## Mapt (Microtubule-associated protein tau), Rattus norvegicus

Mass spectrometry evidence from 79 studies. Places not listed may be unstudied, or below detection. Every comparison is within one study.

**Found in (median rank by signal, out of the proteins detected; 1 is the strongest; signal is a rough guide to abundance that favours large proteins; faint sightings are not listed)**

- cortical neurons; no. 39 of 3300 (2 studies, 28 to 50)
- visual cortex; no. 39 of 1900 (1 study)
- lateral septum; no. 56 of 3800 (1 study)
- cerebellum molecular layer; no. 100 of 5100 (1 study)
- cerebellar white matter; no. 110 of 4900 (1 study)
- medial amygdala; no. 110 of 4500 (1 study)
- neocortex; no. 98 of 3300 (1 study)
- neurointermediate lobe of pituitary; no. 140 of 7000 (1 study)
- nucleus accumbens; no. 170 of 5900 (2 studies, 140 to 200)
- hippocampus; no. 150 of 4000 (11 studies, middle half 120 to 190)
- frontal cortex; no. 190 of 5800 (2 studies, 120 to 270)
- medial prefrontal cortex; no. 200 of 4500 (1 study)
- brain; no. 200 of 2800 (7 studies, 94 to 1700)
- spinal cord; no. 270 of 5500 (4 studies, 240 to 390)
- trigeminal ganglion; no. 300 of 4800 (1 study)
- INS-1 cells; no. 320 of 5000 (1 study)
- cultured neuronal cells; no. 410 of 6300 (1 study)
- oligodendrocyte precursor cells; no. 420 of 3400 (1 study)
- spinal dorsal horn; no. 310 of 1700 (1 study)
- left ventricle; no. 600 of 5400 (1 study)
- INS-1E cells; no. 690 of 6300 (2 studies, 420 to 960)
- PC12 cells; no. 540 of 3600 (3 studies, 280 to 680)
- cerebral cortex; no. 600 of 3900 (1 study)
- right ventricle; no. 720 of 5300 (1 study)
- submandibular gland; no. 760 of 4700 (1 study)
- left atrium; no. 1000 of 5600 (1 study)
- lung; no. 980 of 5100 (3 studies, 930 to 1300)
- retina; no. 360 of 690 (1 study)
- glomerulus; no. 1100 of 6200 (1 study)
- kidney tubules; no. 1100 of 5900 (1 study)
- right atrium; no. 1100 of 5700 (1 study)
- INS-1 832/13 cells; no. 1000 of 3200 (1 study)
- kidney; no. 1100 of 4000 (6 studies, 780 to 1400)
- muscle; no. 700 of 1400 (1 study)
- heart left ventricle; no. 1200 of 3300 (4 studies, 670 to 1400)
- heart; no. 980 of 2100 (11 studies, middle half 660 to 1200)
- skeletal muscle; no. 1100 of 2600 (2 studies, 820 to 1300)
- ependymal cells; no. 740 of 1100 (1 study)
- heart ventricle; no. 1100 of 2100 (1 study)
- testis; no. 1900 of 5600 (1 study)
- urine; no. 1100 of 1900 (1 study)
- cardiomyocytes; no. 2300 of 5500 (1 study)

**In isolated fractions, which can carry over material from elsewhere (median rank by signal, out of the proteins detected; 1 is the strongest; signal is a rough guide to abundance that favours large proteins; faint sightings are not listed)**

- frontal cortex, synaptosomes; no. 130 of 6700 (1 study)
- hippocampus, synaptoneurosomes; no. 100 of 3800 (1 study)
- striatum, membranes; no. 110 of 2400 (1 study)
- INS-1E cells, cytoplasm; no. 200 of 6800 (1 study)
- prefrontal cortex, non-synaptic mitochondria; no. 140 of 960 (1 study)
- cultured neuronal cells, culture medium; no. 300 of 2900 (1 study)
- prefrontal cortex, synaptosomes; no. 250 of 1800 (1 study)
- brain, synaptic vesicles; no. 310 of 2300 (2 studies, 210 to 410)
- prefrontal cortex, synaptosol; no. 220 of 850 (1 study)
- prefrontal cortex, cytosol; no. 260 of 1200 (2 studies)
- right ventricle, mitochondria; no. 380 of 2500 (1 study)
- PC12 cells, culture medium; no. 400 of 1600 (2 studies, 280 to 510)

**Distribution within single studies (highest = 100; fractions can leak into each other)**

- left ventricle 100, right ventricle 70, left atrium 40, right atrium 38
- brain 100, heart 24, skeletal muscle 21, lung 15, down to spleen 2
- fractions of INS-1E cells: cytoplasm 100, whole 15, membranes 1, nucleus 1

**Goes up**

- Rbm20 knockout vs wild type, in ventricular heart tissue of 3-week-old rats: 1.9x (n=8)
- ZSF1 obese HFpEF vs WKY control, in liver of rats: 1.9x (n=5)

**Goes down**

- Tbx18 transduction vs GFP transduction, in neonatal rat ventricular myocytes in culture: 1.4x (n=5)

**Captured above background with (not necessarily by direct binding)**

- TTBK2 pull-down vs GFP control, in streptavidin pull-downs of biotinylated proteins from cultured rat cortical neurons expressing BioID2 fusions: 11x (n=3)

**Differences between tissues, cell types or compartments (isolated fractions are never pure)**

- synaptic vesicle fraction vs synaptosome fraction, in Rattus norvegicus brain: 2x lower (n=3)
- brain vs liver, in Rattus norvegicus: quantified only in brain (n=3)
- cytoplasm vs total lysate, in Rattus norvegicus INS-1E cells: 5.1x higher (n=3)
- membrane fraction vs total lysate, in Rattus norvegicus INS-1E cells: 17x lower (n=3)
- nucleus vs total lysate, in Rattus norvegicus INS-1E cells: 23x lower (n=3)
- kidney vs liver, in Rattus norvegicus: quantified only in kidney (n=3)
- left atrium vs left ventricle, in heart tissue of rats: 2.3x lower (n=3)
- liver vs brain, in Rattus norvegicus: 27x lower (n=8, technical repeats)
- right atrium vs right ventricle, in heart tissue of rats: 1.8x lower (n=3)

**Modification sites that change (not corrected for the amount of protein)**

- S715 phosphorylation (P19332): hyperosmotic stress vs untreated, in differentiated rat L6 myotubes: 2x lower (n=3)